**Os02g0751600, peptidylprolyl isomerase in Oryza sativa**

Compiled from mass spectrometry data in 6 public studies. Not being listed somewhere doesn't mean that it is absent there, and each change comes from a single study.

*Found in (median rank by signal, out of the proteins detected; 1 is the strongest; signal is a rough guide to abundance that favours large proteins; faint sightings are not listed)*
  leaf | no. 1800 of 7500 (3 studies, 820 to 3700)
  shoot (Oryza sativa with Rhizoctonia solani) | no. 1900 of 4300 (1 study)
  shoot | no. 2000 of 4300 (1 study)
  seedling | no. 2900 of 4200 (1 study)

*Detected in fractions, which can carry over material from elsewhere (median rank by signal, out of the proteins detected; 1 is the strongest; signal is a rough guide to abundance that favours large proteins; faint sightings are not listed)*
  chloroplasts, membranes | no. 100 of 440 (1 study)